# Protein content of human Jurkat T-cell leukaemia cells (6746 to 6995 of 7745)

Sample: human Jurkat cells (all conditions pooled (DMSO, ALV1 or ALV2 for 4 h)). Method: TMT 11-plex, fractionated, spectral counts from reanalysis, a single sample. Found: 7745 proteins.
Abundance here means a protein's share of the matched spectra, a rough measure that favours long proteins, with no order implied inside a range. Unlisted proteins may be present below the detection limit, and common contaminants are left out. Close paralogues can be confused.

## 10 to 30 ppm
- ADGRL1 (Adhesion G protein-coupled receptor L1)
- AFG1L (AFG1-like ATPase)
- AGFG2 (Arf-GAP domain and FG repeat-containing protein 2)
- AHNAK2 (Protein AHNAK2)
- AIF1L (Allograft inflammatory factor 1-like)
- AKIRIN2 (Akirin-2)
- AKT1S1 (Proline-rich AKT1 substrate 1)
- ALG3 (Dol-P-Man:Man(5)GlcNAc(2)-PP-Dol alpha-1,3-mannosyltransferase)
- ALG6 (Dolichyl pyrophosphate Man9GlcNAc2 alpha-1,3-glucosyltransferase)
- ANGEL2 (Protein angel homolog 2)
- ANKRD10 (Ankyrin repeat domain-containing protein 10)
- ANKRD13D (Ankyrin repeat domain-containing protein 13D)
- ANKRD26 (Ankyrin repeat domain-containing protein 26)
- AP3B2 (AP-3 complex subunit beta-2)
- AP4S1 (AP-4 complex subunit sigma-1)
- APOL3 (Apolipoprotein L3)
- ARL5B (ADP-ribosylation factor-like protein 5B)
- ASB8 (Ankyrin repeat and SOCS box protein 8)
- ATMIN (ATM interactor)
- ATP23 (Mitochondrial inner membrane protease ATP23 homolog)
- ATXN7L2 (Ataxin-7-like protein 2)
- B4GALT7 (Beta-1,4-galactosyltransferase 7)
- BCL2L1 (Bcl-2-like protein 1)
- BCL9L (B-cell CLL/lymphoma 9-like protein)
- BLTP2 (Bridge-like lipid transfer protein family member 2)
- BRMS1L (Breast cancer metastasis-suppressor 1-like protein)
- BSPRY (B box and SPRY domain-containing protein)
- BST2 (Bone marrow stromal antigen 2)
- C16orf87 (UPF0547 protein C16orf87)
- C19orf25 (UPF0449 protein C19orf25)
- C1orf43 (Protein C1orf43)
- C2orf42 (Uncharacterized protein C2orf42)
- C6orf89 (Bombesin receptor-activated protein C6orf89)
- CCDC106 (Coiled-coil domain-containing protein 106)
- CCDC85B (Coiled-coil domain-containing protein 85B)
- CCNF (Cyclin-F)
- CDK10 (Cyclin-dependent kinase 10)
- CFL2 (Cofilin-2)
- CLK4 (Dual specificity protein kinase CLK4)
- CNNM2 (Metal transporter CNNM2)
- CNPY4 (Protein canopy homolog 4)
- COQ3 (Ubiquinone biosynthesis O-methyltransferase, mitochondrial)
- COX7A2L (Cytochrome c oxidase subunit 7A2-like, mitochondrial)
- COX7C (Cytochrome c oxidase subunit 7C, mitochondrial)
- CPEB4 (Cytoplasmic polyadenylation element-binding protein 4)
- CSRNP2 (Cysteine/serine-rich nuclear protein 2)
- CTNNBIP1 (Beta-catenin-interacting protein 1)
- CYRIA (CYFIP-related Rac1 interactor A)
- DENND2D (DENN domain-containing protein 2D)
- DFFB (DNA fragmentation factor subunit beta)
- DMTF1 (Cyclin-D-binding Myb-like transcription factor 1)
- DNAH9 (Dynein axonemal heavy chain 9)
- DNAJC15 (DnaJ homolog subfamily C member 15)
- DPF3 (Zinc finger protein DPF3)
- DPM3 (Dolichol-phosphate mannosyltransferase subunit 3)
- DST (Dystonin)
- DTNB (Dystrobrevin beta)
- DTWD2 (tRNA-uridine aminocarboxypropyltransferase 2)
- DUSP7 (Dual specificity protein phosphatase 7)
- DYNC2LI1 (Cytoplasmic dynein 2 light intermediate chain 1)
- DYNLT1 (Dynein light chain Tctex-type 1)
- E2F2 (Transcription factor E2F2)
- EBP (3-beta-hydroxysteroid-Delta(8),Delta(7)-isomerase)
- EFNB1 (Ephrin-B1)
- EID2 (EP300-interacting inhibitor of differentiation 2)
- EXTL2 (Exostosin-like 2)
- F11R (Junctional adhesion molecule A)
- FAM161A (Protein FAM161A)
- FAM168B (Myelin-associated neurite-outgrowth inhibitor)
- FAM171A2 (Protein FAM171A2)
- FAM241B (Protein FAM241B)
- FBXL8 (F-box/LRR-repeat protein 8)
- FBXW8 (F-box/WD repeat-containing protein 8)
- FKBP11 (Peptidyl-prolyl cis-trans isomerase FKBP11)
- FUNDC2 (FUN14 domain-containing protein 2)
- GABPB1 (GA-binding protein subunit beta-1)
- GALNT11 (Polypeptide N-acetylgalactosaminyltransferase 11)
- GAS2 (Growth arrest-specific protein 2)
- GFOD1 (Glucose-fructose oxidoreductase domain-containing protein 1)
- GHDC (GH3 domain-containing protein)
- GK5 (Glycerol kinase 5)
- GLB1L2 (Beta-galactosidase-1-like protein 2)
- GLDC (Glycine dehydrogenase (decarboxylating), mitochondrial)
- GOLGA7 (Golgin subfamily A member 7)
- GON7 (EKC/KEOPS complex subunit GON7)
- GORASP1 (Golgi reassembly-stacking protein 1)
- GPAM (Glycerol-3-phosphate acyltransferase 1, mitochondrial)
- GPT2 (Alanine aminotransferase 2)
- GSTM4 (Glutathione S-transferase Mu 4)
- GTF3C6 (General transcription factor 3C polypeptide 6)
- GYPC (Glycophorin-C)
- HEBP1 (Heme-binding protein 1)
- HELZ2 (3'-5' exoribonuclease HELZ2)
- HHIP (Hedgehog-interacting protein)
- IFT57 (Intraflagellar transport protein 57 homolog)
- IFT70B (Intraflagellar transport protein 70B)
- IFT80 (Intraflagellar transport protein 80 homolog)
- IGSF3 (Immunoglobulin superfamily member 3)
- INA (Alpha-internexin)
- ING2 (Inhibitor of growth protein 2)
- ITPKA (Inositol-trisphosphate 3-kinase A)
- ITPRIPL1 (Inositol 1,4,5-trisphosphate receptor-interacting protein-like 1)
- KCTD3 (BTB/POZ domain-containing protein KCTD3)
- KIAA1191 (Putative monooxygenase p33MONOX)
- KICS2 (KICSTOR subunit 2)
- KIZ (Centrosomal protein kizuna)
- KLHL21 (Kelch-like protein 21)
- KMT5C (Histone-lysine N-methyltransferase KMT5C)
- KRBA1 (Protein KRBA1)
- LAMB1 (Laminin subunit beta-1)
- LAMP3 (Lysosome-associated membrane glycoprotein 3)
- LIPE (Hormone-sensitive lipase)
- LMF2 (Lipase maturation factor 2)
- LRP1 (Prolow-density lipoprotein receptor-related protein 1)
- MAPDA (N6-Methyl-AMP deaminase)
- MAPK6 (Mitogen-activated protein kinase 6)
- MAPK8IP3 (C-Jun-amino-terminal kinase-interacting protein 3)
- MBOAT7 (Membrane-bound acylglycerophosphatidylinositol O-acyltransferase MBOAT7)
- MDM4 (Protein Mdm4)
- MED7 (Mediator of RNA polymerase II transcription subunit 7)
- MIEN1 (Migration and invasion enhancer 1)
- MRPL28 (Large ribosomal subunit protein bL28m)
- MRPL42 (Large ribosomal subunit protein mL42)
- MRPS24 (Small ribosomal subunit protein uS3m)
- MTF1 (Metal regulatory transcription factor 1)
- MTFR1 (Mitochondrial fission regulator 1)
- MTIF3 (Translation initiation factor IF-3, mitochondrial)
- MYO19 (Unconventional myosin-XIX)
- NETO2 (Neuropilin and tolloid-like protein 2)
- NFIA (Nuclear factor 1 A-type)
- NLRP1 (NACHT, LRR and PYD domains-containing protein 1)
- NSUN3 (tRNA (cytosine(34)-C(5))-methyltransferase, mitochondrial)
- ODF2L (Protein BCAP)
- OSTM1 (Osteopetrosis-associated transmembrane protein 1)
- OTUD7B (OTU domain-containing protein 7B)
- OXA1L (Mitochondrial inner membrane protein OXA1L)
- PACC1 (Proton-activated chloride channel)
- PALM (Paralemmin-1)
- PARS2 (Probable proline--tRNA ligase, mitochondrial)
- PDK2 ([Pyruvate dehydrogenase (acetyl-transferring)] kinase isozyme 2, mitochondrial)
- PFKM (ATP-dependent 6-phosphofructokinase, muscle type)
- PHF11 (PHD finger protein 11)
- PIGK (GPI-anchor transamidase)
- PIMREG (Protein PIMREG)
- PKMYT1 (Membrane-associated tyrosine- and threonine-specific cdc2-inhibitory kinase)
- POLH (DNA polymerase eta)
- POMK (Protein O-mannose kinase)
- PPM1E (Protein phosphatase 1E)
- PPOX (Protoporphyrinogen oxidase)
- PPTC7 (Protein phosphatase PTC7 homolog)
- PRDM4 (PR domain zinc finger protein 4)
- PRKD3 (Serine/threonine-protein kinase D3)
- PRKX (cAMP-dependent protein kinase catalytic subunit PRKX)
- PRXL2A (Peroxiredoxin-like 2A)
- PTPRN2 (Receptor-type tyrosine-protein phosphatase N2)
- RAB15 (Ras-related protein Rab-15)
- RAB9B (Ras-related protein Rab-9B)
- RCC1L (RCC1-like G exchanging factor-like protein)
- RDH13 (Retinol dehydrogenase 13)
- RELT (Tumor necrosis factor receptor superfamily member 19L)
- REV1 (DNA repair protein REV1)
- RHOH (Rho-related GTP-binding protein RhoH)
- RNF111 (E3 ubiquitin-protein ligase Arkadia)
- RNF141 (RING finger protein 141)
- RNF167 (E3 ubiquitin-protein ligase RNF167)
- RPAIN (RPA-interacting protein)
- RPLP1 (Large ribosomal subunit protein P1)
- RPP21 (Ribonuclease P protein subunit p21)
- RTN4RL2 (Reticulon-4 receptor-like 2)
- SAP30L (Histone deacetylase complex subunit SAP30L)
- SCD5 (Stearoyl-CoA desaturase 5)
- SCO1 (Protein SCO1 homolog, mitochondrial)
- SDR39U1 (Epimerase family protein SDR39U1)
- SELENOT (Thioredoxin reductase-like selenoprotein T)
- SENP8 (Sentrin-specific protease 8)
- SFMBT2 (Scm-like with four MBT domains protein 2)
- SH2B1 (SH2B adapter protein 1)
- SH2D2A (SH2 domain-containing protein 2A)
- SH3BP5L (SH3 domain-binding protein 5-like)
- SIAE (Sialate O-acetylesterase)
- SLAMF6 (SLAM family member 6)
- SLC20A1 (Sodium-dependent phosphate transporter 1)
- SLC25A25 (Mitochondrial adenyl nucleotide antiporter SLC25A25)
- SLC35A4 (SLC35A4 upstream open reading frame protein)
- SLC5A3 (Sodium/myo-inositol cotransporter)
- SNAP47 (Synaptosomal-associated protein 47)
- SNRNP35 (U11/U12 small nuclear ribonucleoprotein 35 kDa protein)
- SP2 (Transcription factor Sp2)
- SPCS3 (Signal peptidase complex subunit 3)
- SPHK2 (Sphingosine kinase 2)
- SPIDR (DNA repair-scaffolding protein)
- SPIN2A (Spindlin-2A)
- SPIRE1 (Protein spire homolog 1)
- SPNS1 (Protein spinster homolog 1)
- SRXN1 (Sulfiredoxin-1)
- STARD10 (START domain-containing protein 10)
- SUFU (Suppressor of fused homolog)
- SYN1 (Synapsin-1)
- SYNE3 (Nesprin-3)
- TAF11 (Transcription initiation factor TFIID subunit 11)
- TAF9B (Transcription initiation factor TFIID subunit 9B)
- TBCCD1 (TBCC domain-containing protein 1)
- TCEAL4 (Transcription elongation factor A protein-like 4)
- TIMM29 (Mitochondrial import inner membrane translocase subunit Tim29)
- TLNRD1 (Talin rod domain-containing protein 1)
- TMEM237 (Transmembrane protein 237)
- TMEM245 (Transmembrane protein 245)
- TMEM44 (Transmembrane protein 44)
- TMEM67 (Meckelin)
- TMX4 (Thioredoxin-related transmembrane protein 4)
- TNK2 (Activated CDC42 kinase 1)
- TNKS2 (Poly [ADP-ribose] polymerase tankyrase-2)
- TOMM20 (Mitochondrial import receptor subunit TOM20 homolog)
- TP53I11 (Tumor protein p53-inducible protein 11)
- TRAF3IP1 (TRAF3-interacting protein 1)
- TRIM37 (E3 ubiquitin-protein ligase TRIM37)
- TRPM2 (Transient receptor potential cation channel subfamily M member 2)
- TSC22D2 (TSC22 domain family protein 2)
- TSEN15 (tRNA-splicing endonuclease subunit Sen15)
- TSPYL1 (Testis-specific Y-encoded-like protein 1)
- TSTD2 (Thiosulfate sulfurtransferase/rhodanese-like domain-containing protein 2)
- TTC7B (Tetratricopeptide repeat protein 7B)
- TUBD1 (Tubulin delta chain)
- TXN2 (Thioredoxin, mitochondrial)
- TXNRD2 (Thioredoxin reductase 2, mitochondrial)
- UNKL (Putative E3 ubiquitin-protein ligase UNKL)
- USP18 (Ubl carboxyl-terminal hydrolase 18)
- UXT (Protein UXT)
- VSIR (V-type immunoglobulin domain-containing suppressor of T-cell activation)
- WDR20 (WD repeat-containing protein 20)
- WFS1 (Wolframin)
- YIPF4 (Protein YIPF4)
- ZBTB17 (Zinc finger and BTB domain-containing protein 17)
- ZBTB8OS (Protein archease)
- ZBTB9 (Zinc finger and BTB domain-containing protein 9)
- ZC3H3 (Zinc finger CCCH domain-containing protein 3)
- ZCCHC9 (Zinc finger CCHC domain-containing protein 9)
- ZDHHC18 (Palmitoyltransferase ZDHHC18)
- ZFTA (Zinc finger translocation-associated protein)
- ZFYVE27 (Protrudin)
- ZNF263 (Zinc finger protein 263)
- ZNF286A (Zinc finger protein 286A)
- ZNF48 (Zinc finger protein 48)
- ZNF496 (Zinc finger protein 496)
- ZNF518B (Zinc finger protein 518B)
- ZNF655 (Zinc finger protein 655)
- ZNF668 (Zinc finger protein 668)
- ZSCAN21 (Zinc finger and SCAN domain-containing protein 21)
- ZSCAN26 (Zinc finger and SCAN domain-containing protein 26)
- ZSCAN5A (Zinc finger and SCAN domain-containing protein 5A)